Glucosidase 2 subunit beta (CG6453), Drosophila melanogaster

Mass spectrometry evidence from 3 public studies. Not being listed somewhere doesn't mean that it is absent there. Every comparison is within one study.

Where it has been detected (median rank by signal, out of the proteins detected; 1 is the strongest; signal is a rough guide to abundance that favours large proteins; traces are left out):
male accessory gland — no. 380 of 1500 (1 study)
whole body — no. 790 of 3100 (1 study)

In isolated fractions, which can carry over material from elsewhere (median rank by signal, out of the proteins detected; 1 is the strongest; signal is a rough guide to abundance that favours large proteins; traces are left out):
S2 cells, lipid droplets — no. 250 of 4100 (1 study)